**orf19.13064, Leucine-rich repeat domain, L domain-containing protein in Candida albicans**

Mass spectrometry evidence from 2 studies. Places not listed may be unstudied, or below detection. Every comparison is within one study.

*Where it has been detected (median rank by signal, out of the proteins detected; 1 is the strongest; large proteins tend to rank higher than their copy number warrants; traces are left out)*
cultured cells  rank 1700 of 3300 (1 study)
bone marrow-derived macrophages (Mus musculus with Candida albicans)  rank 6200 of 9300 (1 study)

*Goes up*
Spider medium vs YNB minimal medium [Candida albicans SC5314 cells]: 2.7× (n=4)